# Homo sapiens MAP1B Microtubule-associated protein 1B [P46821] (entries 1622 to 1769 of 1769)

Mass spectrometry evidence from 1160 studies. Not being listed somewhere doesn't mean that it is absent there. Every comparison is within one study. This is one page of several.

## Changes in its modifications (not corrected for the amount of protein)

T1066 phosphorylation (P46821): USP7 inhibitor (4 h) vs untreated — human retinal pigment epithelial cells — 1.8× higher (n=2)
T1066 phosphorylation (P46821): 8 days vs 0 min of differentiation — human pluripotent stem cells differentiating into cerebral organoids — 1.8× higher (n=4)
T1067 phosphorylation (P46821): MRTX1257 (24 h) vs DMSO — human NCI-H358 lung cancer cells — 1.4× lower (n=4)
T1067 phosphorylation (P46821): MRTX1257 (72 h) vs DMSO — human NCI-H358 lung cancer cells — 1.6× lower (n=4)
T1067 phosphorylation (P46821): vvDD-IL2 vaccinia virus infection vs mock — human PANC-1 pancreatic carcinoma cells — 1.6× lower (n=4)
T1067 phosphorylation (P46821): USP7 inhibitor (4 h) vs untreated — human retinal pigment epithelial cells — 1.5× higher (n=2)
T1067 phosphorylation (P46821): 2 µM rosiglitazone vs solvent control — differentiated human SGBS adipocytes at day 12 — 4.5× lower (n=4)
T1067 phosphorylation (P46821): differentiated adipocytes (solvent) vs preadipocytes — differentiated human SGBS adipocytes at day 12 vs human SGBS preadipocytes — 2.5× higher (n=4)
T1067 phosphorylation (P46821): 10 µM ALGERNON (72 h) vs untreated — human U251 glioblastoma cells — 1.8× higher (n=4)
T1147 phosphorylation (P46821): DYRK1B-SFB overexpression (doxycycline, 36 h) vs DYRK1B control line — human RPE1 epithelial cells — 1.9× higher (n=2)
T1192 phosphorylation (P46821): 2 µM rosiglitazone vs solvent control — differentiated human SGBS adipocytes at day 12 — 3.8× lower (n=4)
T1192 phosphorylation (P46821): differentiated adipocytes (solvent) vs preadipocytes — differentiated human SGBS adipocytes at day 12 vs human SGBS preadipocytes — 3.8× higher (n=4)
T1206 phosphorylation (P46821): 2 µM rosiglitazone vs solvent control — differentiated human SGBS adipocytes at day 12 — 13× lower (n=4)
T1206 phosphorylation (P46821): differentiated adipocytes (solvent) vs preadipocytes — differentiated human SGBS adipocytes at day 12 vs human SGBS preadipocytes — 3.8× higher (n=4)
T1270 phosphorylation (P46821): CT45 siRNA vs control siRNA, carboplatin — human 59M ovarian cancer cells — 2× higher (n=4)
T1270 phosphorylation (P46821): 10% serum (10 min) vs untreated — human cardiac myocytes (HCM) in culture — 2.8× higher (n=4)
T1270 phosphorylation (P46821): 10 µM L41 (72 h) vs untreated — human U251 glioblastoma cells — 2.2× lower (n=4)
T1282 phosphorylation (P46821): vvDD-IL2 vaccinia virus infection vs mock — human PANC-1 pancreatic carcinoma cells — 2× lower (n=4)
T1282 phosphorylation (P46821): okadaic acid vs untreated — human retinal pigment epithelial cells — 3.1× higher (n=3)
T1282 phosphorylation (P46821): DYRK1A(WT)-SFB overexpression vs parental — human RPE-1 retinal pigment epithelial cells — 1.7× lower (n=4)
T1282 phosphorylation (P46821): kinase-dead DYRK1A(K188R)-SFB vs wild-type DYRK1A-SFB overexpression — human RPE-1 retinal pigment epithelial cells — 2× higher (n=4)
T1282 phosphorylation (P46821): 4 days vs 0 min of differentiation — human pluripotent stem cells differentiating into cerebral organoids — 1.3× higher (n=4)
T1282 phosphorylation (P46821): 8 days vs 0 min of differentiation — human pluripotent stem cells differentiating into cerebral organoids — 1.6× higher (n=4)
T1282 phosphorylation (P46821): LB-100 (4 µM, 12 h) vs untreated — human SW-480 colorectal adenocarcinoma cells — 2.2× higher (n=4)
T1282 phosphorylation (P46821): 10 µM ALGERNON (72 h) vs untreated — human U251 glioblastoma cells — 1.8× higher (n=4)
T1302 phosphorylation (P46821): vvDD-IL2 vaccinia virus infection vs mock — human PANC-1 pancreatic carcinoma cells — 2.1× higher (n=4)
T1302 phosphorylation (P46821): 2 µM rosiglitazone vs solvent control — differentiated human SGBS adipocytes at day 12 — 3.4× lower (n=4)
T1302 phosphorylation (P46821): differentiated adipocytes (solvent) vs preadipocytes — differentiated human SGBS adipocytes at day 12 vs human SGBS preadipocytes — 3× higher (n=4)
T1302 phosphorylation (P46821): 8 days vs 0 min of differentiation — human pluripotent stem cells differentiating into cerebral organoids — 2.7× higher (n=4)
T1503 phosphorylation (P46821): okadaic acid vs untreated — human retinal pigment epithelial cells — 1.4× lower (n=3)
T1503 phosphorylation (P46821): DYRK1A(WT)-SFB overexpression vs parental — human RPE-1 retinal pigment epithelial cells — 1.5× higher (n=4)
T1503 phosphorylation (P46821): kinase-dead DYRK1A(K188R)-SFB vs wild-type DYRK1A-SFB overexpression — human RPE-1 retinal pigment epithelial cells — 1.4× lower (n=4)
T1503 phosphorylation (P46821): 4 days vs 0 min of differentiation — human pluripotent stem cells differentiating into cerebral organoids — 1.9× higher (n=4)
T1503 phosphorylation (P46821): 8 days vs 0 min of differentiation — human pluripotent stem cells differentiating into cerebral organoids — 3.6× higher (n=4)
T1517 phosphorylation (P46821): 10% serum (10 min) vs untreated — human ML-1 cells — 16× lower (n=4)
T1633 phosphorylation (P46821): MRTX1257 (72 h) vs DMSO — human NCI-H358 lung cancer cells — 1.3× lower (n=4)
T1633 phosphorylation (P46821): DYRK1B-SFB overexpression (doxycycline, 36 h) vs DYRK1B control line — human RPE1 epithelial cells — 2.4× higher (n=2)
T1633 phosphorylation (P46821): DYRK1A(WT)-SFB overexpression vs parental — human RPE-1 retinal pigment epithelial cells — 1.8× higher (n=4)
T1633 phosphorylation (P46821): kinase-dead DYRK1A(K188R)-SFB vs wild-type DYRK1A-SFB overexpression — human RPE-1 retinal pigment epithelial cells — 1.9× lower (n=4)
T1633 phosphorylation (P46821): 4 days vs 0 min of differentiation — human pluripotent stem cells differentiating into cerebral organoids — 1.6× higher (n=4)
T1633 phosphorylation (P46821): 8 days vs 0 min of differentiation — human pluripotent stem cells differentiating into cerebral organoids — 3.9× higher (n=4)
T1788 phosphorylation (P46821): 10% serum (10 min) vs untreated — human BT-474 cells — 1.9× higher (n=4)
T1788 phosphorylation (P46821): bFGF (50 ng/ml, 5 min) vs PBS, both with Prostetin pretreatment — human D425 medulloblastoma cells — 1.4× higher (n=3)
T1788 phosphorylation (P46821): MRTX1257 (24 h) vs DMSO — human NCI-H358 lung cancer cells — 1.4× lower (n=4)
T1788 phosphorylation (P46821): vvDD-IL2 vaccinia virus infection vs mock — human PANC-1 pancreatic carcinoma cells — 1.3× higher (n=4)
T1788 phosphorylation (P46821): USP7 inhibitor (2 h) vs untreated — human retinal pigment epithelial cells — 1.3× higher (n=3)
T1788 phosphorylation (P46821): 2 µM rosiglitazone vs solvent control — differentiated human SGBS adipocytes at day 12 — 8.9× lower (n=4)
T1788 phosphorylation (P46821): 4 days vs 0 min of differentiation — human pluripotent stem cells differentiating into cerebral organoids — 1.9× higher (n=4)
T1788 phosphorylation (P46821): 8 days vs 0 min of differentiation — human pluripotent stem cells differentiating into cerebral organoids — 2.9× higher (n=4)
T1799 phosphorylation (P46821): DYRK1A(WT)-SFB overexpression vs parental — human RPE-1 retinal pigment epithelial cells — 1.6× higher (n=4)
T1799 phosphorylation (P46821): 2 µM rosiglitazone vs solvent control — differentiated human SGBS adipocytes at day 12 — 4.5× lower (n=4)
T1799 phosphorylation (P46821): differentiated adipocytes (solvent) vs preadipocytes — differentiated human SGBS adipocytes at day 12 vs human SGBS preadipocytes — 2.2× higher (n=4)
T1811 phosphorylation (P46821): 2 µM rosiglitazone vs solvent control — differentiated human SGBS adipocytes at day 12 — 12× lower (n=4)
T1811 phosphorylation (P46821): differentiated adipocytes (solvent) vs preadipocytes — differentiated human SGBS adipocytes at day 12 vs human SGBS preadipocytes — 4.6× higher (n=4)
T1813 phosphorylation (P46821): 2 µM rosiglitazone vs solvent control — differentiated human SGBS adipocytes at day 12 — 4.6× lower (n=4)
T1813 phosphorylation (P46821): differentiated adipocytes (solvent) vs preadipocytes — differentiated human SGBS adipocytes at day 12 vs human SGBS preadipocytes — 3.3× higher (n=4)
T1853 phosphorylation (P46821): USP7 inhibitor (2 h) vs untreated — human retinal pigment epithelial cells — 1.8× higher (n=3)
T1853 phosphorylation (P46821): USP7 inhibitor (4 h) vs untreated — human retinal pigment epithelial cells — 1.9× higher (n=2)
T1853 phosphorylation (P46821): okadaic acid vs untreated — human retinal pigment epithelial cells — 7× higher (n=3)
T1853 phosphorylation (P46821): DYRK1A(WT)-SFB overexpression vs parental — human RPE-1 retinal pigment epithelial cells — 3.6× higher (n=4)
T1853 phosphorylation (P46821): kinase-dead DYRK1A(K188R)-SFB vs wild-type DYRK1A-SFB overexpression — human RPE-1 retinal pigment epithelial cells — 3.5× lower (n=4)
T1853 phosphorylation (P46821): 2 µM rosiglitazone vs solvent control — differentiated human SGBS adipocytes at day 12 — 3.4× lower (n=4)
T1853 phosphorylation (P46821): differentiated adipocytes (solvent) vs preadipocytes — differentiated human SGBS adipocytes at day 12 vs human SGBS preadipocytes — 5.7× higher (n=4)
T1853 phosphorylation (P46821): 8 days vs 0 min of differentiation — human pluripotent stem cells differentiating into cerebral organoids — 2.1× higher (n=4)
T1864 phosphorylation (P46821): 10% serum (10 min) vs untreated — human cardiac myocytes (HCM) in culture — 3.1× higher (n=4)
T1864 phosphorylation (P46821): 10% serum (10 min) vs untreated — human ML-1 cells — 2.3× higher (n=4)
T1864 phosphorylation (P46821): 2 µM rosiglitazone vs solvent control — differentiated human SGBS adipocytes at day 12 — 3.5× lower (n=4)
T1864 phosphorylation (P46821): differentiated adipocytes (solvent) vs preadipocytes — differentiated human SGBS adipocytes at day 12 vs human SGBS preadipocytes — 8.5× higher (n=4)
T1898 phosphorylation (P46821): okadaic acid vs untreated — human retinal pigment epithelial cells — 4× higher (n=3)
T1898 phosphorylation (P46821): DYRK1A(WT)-SFB overexpression vs parental — human RPE-1 retinal pigment epithelial cells — 1.6× lower (n=4)
T1898 phosphorylation (P46821): kinase-dead DYRK1A(K188R)-SFB vs wild-type DYRK1A-SFB overexpression — human RPE-1 retinal pigment epithelial cells — 2.3× higher (n=4)
T1932 phosphorylation (P46821): vvDD-IL2 vaccinia virus infection vs mock — human PANC-1 pancreatic carcinoma cells — 1.4× lower (n=4)
T1932 phosphorylation (P46821): USP7 inhibitor (2 h) vs untreated — human retinal pigment epithelial cells — 2.4× higher (n=3)
T1932 phosphorylation (P46821): USP7 inhibitor (4 h) vs untreated — human retinal pigment epithelial cells — 3.2× higher (n=2)
T1932 phosphorylation (P46821): DYRK1B-SFB overexpression (doxycycline, 36 h) vs DYRK1B control line — human RPE1 epithelial cells — 2.1× lower (n=2)
T1932 phosphorylation (P46821): 2 µM rosiglitazone vs solvent control — differentiated human SGBS adipocytes at day 12 — 4× lower (n=4)
T1932 phosphorylation (P46821): differentiated adipocytes (solvent) vs preadipocytes — differentiated human SGBS adipocytes at day 12 vs human SGBS preadipocytes — 5.4× higher (n=4)
T1932 phosphorylation (P46821): 4 days vs 0 min of differentiation — human pluripotent stem cells differentiating into cerebral organoids — 2.4× higher (n=4)
T1932 phosphorylation (P46821): 8 days vs 0 min of differentiation — human pluripotent stem cells differentiating into cerebral organoids — 4.8× higher (n=4)
T1932 phosphorylation (P46821): LB-100 (4 µM, 12 h) vs untreated — human SW-480 colorectal adenocarcinoma cells — 2.1× higher (n=4)
T1949 phosphorylation (P46821): MRTX1257 (72 h) vs DMSO — human NCI-H358 lung cancer cells — 1.4× lower (n=4)
T1949 phosphorylation (P46821): vvDD-IL2 vaccinia virus infection vs mock — human PANC-1 pancreatic carcinoma cells — 1.6× lower (n=4)
T1949 phosphorylation (P46821): USP7 inhibitor (4 h) vs untreated — human retinal pigment epithelial cells — 1.4× higher (n=2)
T1949 phosphorylation (P46821): kinase-dead DYRK1A(K188R)-SFB vs wild-type DYRK1A-SFB overexpression — human RPE-1 retinal pigment epithelial cells — 1.7× higher (n=4)
T1949 phosphorylation (P46821): 2 µM rosiglitazone vs solvent control — differentiated human SGBS adipocytes at day 12 — 4.8× lower (n=4)
T1949 phosphorylation (P46821): differentiated adipocytes (solvent) vs preadipocytes — differentiated human SGBS adipocytes at day 12 vs human SGBS preadipocytes — 6.3× higher (n=4)
T1949 phosphorylation (P46821): 4 days vs 0 min of differentiation — human pluripotent stem cells differentiating into cerebral organoids — 2.1× higher (n=4)
T1949 phosphorylation (P46821): 8 days vs 0 min of differentiation — human pluripotent stem cells differentiating into cerebral organoids — 4.4× higher (n=4)
T1949 phosphorylation (P46821): LB-100 (4 µM, 12 h) vs untreated — human SW-480 colorectal adenocarcinoma cells — 1.6× higher (n=4)
T1963 phosphorylation (P46821): vvDD-IL2 vaccinia virus infection vs mock — human PANC-1 pancreatic carcinoma cells — 1.8× higher (n=4)
T1963 phosphorylation (P46821): DYRK1A(WT)-SFB overexpression vs parental — human RPE-1 retinal pigment epithelial cells — 1.8× lower (n=4)
T1963 phosphorylation (P46821): kinase-dead DYRK1A(K188R)-SFB vs wild-type DYRK1A-SFB overexpression — human RPE-1 retinal pigment epithelial cells — 1.7× higher (n=4)
T2034 phosphorylation (P46821): 10% serum (10 min) vs untreated — human HepG2 cells — 34× lower (n=4)
T2034 phosphorylation (P46821): vvDD-IL2 vaccinia virus infection vs mock — human PANC-1 pancreatic carcinoma cells — 1.5× lower (n=4)
T2034 phosphorylation (P46821): DYRK1B-SFB overexpression (doxycycline, 36 h) vs DYRK1B control line — human RPE1 epithelial cells — 1.4× lower (n=2)
T2034 phosphorylation (P46821): 2 µM rosiglitazone vs solvent control — differentiated human SGBS adipocytes at day 12 — 4× lower (n=4)
T2034 phosphorylation (P46821): differentiated adipocytes (solvent) vs preadipocytes — differentiated human SGBS adipocytes at day 12 vs human SGBS preadipocytes — 7.3× higher (n=4)
T2051 phosphorylation (P46821): 10 µM ALGERNON (72 h) vs untreated — human U251 glioblastoma cells — 1.9× higher (n=4)
T2067 phosphorylation (P46821): vvDD-IL2 vaccinia virus infection vs mock — human PANC-1 pancreatic carcinoma cells — 1.4× lower (n=4)
T2067 phosphorylation (P46821): 10 µM ALGERNON (72 h) vs untreated — human U251 glioblastoma cells — 2.2× higher (n=4)
T2095 phosphorylation (P46821): 2 µM rosiglitazone vs solvent control — differentiated human SGBS adipocytes at day 12 — 3.4× lower (n=4)
T2095 phosphorylation (P46821): differentiated adipocytes (solvent) vs preadipocytes — differentiated human SGBS adipocytes at day 12 vs human SGBS preadipocytes — 3.3× higher (n=4)
T2304 phosphorylation (P46821): 10 µM ALGERNON (72 h) vs untreated — human U251 glioblastoma cells — 1.6× higher (n=4)
T2305 phosphorylation (P46821): vvDD-IL2 vaccinia virus infection vs mock — human PANC-1 pancreatic carcinoma cells — 2.6× lower (n=4)
T2305 phosphorylation (P46821): LB-100 (4 µM, 12 h) vs untreated — human SW-480 colorectal adenocarcinoma cells — 2.7× higher (n=4)
T3 phosphorylation (P46821): MitoQ vs untreated — human BE(2)-C MYCN-amplified neuroblastoma cells — 3.1× higher (n=3)
T3 phosphorylation (P46821): vincristine vs untreated — human BE(2)-C MYCN-amplified neuroblastoma cells — 8.1× higher (n=3)
T341 phosphorylation (P46821): vvDD-IL2 vaccinia virus infection vs mock — human PANC-1 pancreatic carcinoma cells — 1.8× higher (n=4)
T527 phosphorylation (P46821): 10% serum (10 min) vs untreated — human cardiac myocytes (HCM) in culture — 1.8× higher (n=4)
T527 phosphorylation (P46821): USP7 inhibitor (4 h) vs untreated — human retinal pigment epithelial cells — 1.4× higher (n=2)
T527 phosphorylation (P46821): okadaic acid vs untreated — human retinal pigment epithelial cells — 1.8× higher (n=3)
T527 phosphorylation (P46821): 8 days vs 0 min of differentiation — human pluripotent stem cells differentiating into cerebral organoids — 2.1× higher (n=4)
T527 phosphorylation (P46821): LB-100 (4 µM, 12 h) vs untreated — human SW-480 colorectal adenocarcinoma cells — 4.1× higher (n=4)
T565 phosphorylation (P46821): 2 µM rosiglitazone vs solvent control — differentiated human SGBS adipocytes at day 12 — 6× lower (n=4)
T704 phosphorylation (P46821): okadaic acid vs untreated — human retinal pigment epithelial cells — 1.4× lower (n=3)
T744 phosphorylation (P46821): CT45 siRNA vs control siRNA, untreated — human 59M ovarian cancer cells — 1.9× higher (n=4)
T744 phosphorylation (P46821): CT45 siRNA vs control siRNA, carboplatin — human 59M ovarian cancer cells — 1.6× higher (n=4)
T744 phosphorylation (P46821): vvDD-IL2 vaccinia virus infection vs mock — human PANC-1 pancreatic carcinoma cells — 1.9× lower (n=4)
T744 phosphorylation (P46821): USP7 inhibitor (2 h) vs untreated — human retinal pigment epithelial cells — 1.3× higher (n=3)
T744 phosphorylation (P46821): okadaic acid vs untreated — human retinal pigment epithelial cells — 1.4× higher (n=3)
T744 phosphorylation (P46821): DYRK1B-SFB overexpression (doxycycline, 36 h) vs DYRK1B control line — human RPE1 epithelial cells — 1.3× lower (n=2)
T744 phosphorylation (P46821): LB-100 (4 µM, 12 h) vs untreated — human SW-480 colorectal adenocarcinoma cells — 3.2× higher (n=4)
T837 phosphorylation (P46821): 10% serum (10 min) vs untreated — human cardiac myocytes (HCM) in culture — 2.9× higher (n=4)
T837 phosphorylation (P46821): okadaic acid vs untreated — human retinal pigment epithelial cells — 1.7× lower (n=3)
T837 phosphorylation (P46821): 2 µM rosiglitazone vs solvent control — differentiated human SGBS adipocytes at day 12 — 11× lower (n=4)
T851 phosphorylation (P46821): okadaic acid vs untreated — human retinal pigment epithelial cells — 1.7× lower (n=3)
T885 phosphorylation (P46821): 2 µM rosiglitazone vs solvent control — differentiated human SGBS adipocytes at day 12 — quantified only in solvent (n=4)
T885 phosphorylation (P46821): differentiated adipocytes (solvent) vs preadipocytes — differentiated human SGBS adipocytes at day 12 vs human SGBS preadipocytes — quantified only in solvent (n=4)
T908 phosphorylation (P46821): vvDD-IL2 vaccinia virus infection vs mock — human PANC-1 pancreatic carcinoma cells — 1.8× higher (n=4)
T908 phosphorylation (P46821): 2 µM rosiglitazone vs solvent control — differentiated human SGBS adipocytes at day 12 — quantified only in solvent (n=4)
T908 phosphorylation (P46821): differentiated adipocytes (solvent) vs preadipocytes — differentiated human SGBS adipocytes at day 12 vs human SGBS preadipocytes — 4.7× higher (n=4)
T948 phosphorylation (P46821): calcium ionophore-derived EVs (30 min) vs PBS — human HMEC-1 microvascular endothelial cells — 1.8× higher (n=3)
T948 phosphorylation (P46821): 8 days vs 0 min of differentiation — human pluripotent stem cells differentiating into cerebral organoids — 1.9× higher (n=4)
T972 phosphorylation (P46821): 4 days vs 0 min of differentiation — human pluripotent stem cells differentiating into cerebral organoids — 1.9× higher (n=4)
T972 phosphorylation (P46821): 8 days vs 0 min of differentiation — human pluripotent stem cells differentiating into cerebral organoids — 2.3× higher (n=4)
Y1062 tyrosine phosphorylation (P46821): 3-IB-PP1 (15 min) vs DMSO — human TMD8 B-cell lymphoma cells expressing analog-sensitive CSK-T266G — 1.8× higher (n=2)
Y1410 phosphorylation (P46821): okadaic acid vs untreated — human retinal pigment epithelial cells — 1.5× lower (n=3)
Y1410 phosphotyrosine (P46821): pirtobrutinib vs DMSO in wild-type BTK cells — human TMD8 lymphoma cells expressing BTK — 1.8× higher (n=2)
Y1830 phosphotyrosine (P46821): pirtobrutinib vs DMSO in wild-type BTK cells — human TMD8 lymphoma cells expressing BTK — 1.6× higher (n=2)
Y1921 phosphorylation (P46821): imatinib vs untreated in K562 — human K562 chronic myeloid leukemia cells and their imatinib-resistant derivative ImR — 2× higher (n=4)
Y1955 phosphotyrosine (P46821): pirtobrutinib vs DMSO in wild-type BTK cells — human TMD8 lymphoma cells expressing BTK — 1.5× higher (n=2)
Y1955 phosphotyrosine (P46821): pirtobrutinib vs DMSO in BTK L528W cells — human TMD8 lymphoma cells expressing BTK — 1.4× higher (n=3)
Y1972 phosphotyrosine (P46821): pirtobrutinib vs DMSO in wild-type BTK cells — human TMD8 lymphoma cells expressing BTK — 2× higher (n=2)
Y1972 phosphotyrosine (P46821): pirtobrutinib vs DMSO in BTK L528W cells — human TMD8 lymphoma cells expressing BTK — 1.4× higher (n=3)
Y2023 phosphotyrosine (P46821): pirtobrutinib vs DMSO in wild-type BTK cells — human TMD8 lymphoma cells expressing BTK — 1.4× higher (n=2)
Y2042 phosphorylation (P46821): imatinib vs untreated in K562 — human K562 chronic myeloid leukemia cells and their imatinib-resistant derivative ImR — 1.7× higher (n=4)
Y2042 phosphotyrosine (P46821): pirtobrutinib vs DMSO in wild-type BTK cells — human TMD8 lymphoma cells expressing BTK — 1.4× higher (n=2)
Y2090 phosphotyrosine (P46821): pirtobrutinib vs DMSO in wild-type BTK cells — human TMD8 lymphoma cells expressing BTK — 1.7× higher (n=2)